Glutamyl-tRNA(Gln) amidotransferase subunit B, mitochondrial (GatB) in Drosophila melanogaster

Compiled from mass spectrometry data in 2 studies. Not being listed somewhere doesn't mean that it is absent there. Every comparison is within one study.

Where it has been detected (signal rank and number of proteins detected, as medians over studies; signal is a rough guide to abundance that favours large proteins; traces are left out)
  prepupa | rank 940 of 6900 (1 study)
  larva | rank 940 of 5000 (1 study)
  flight muscle | rank 1200 of 2200 (1 study)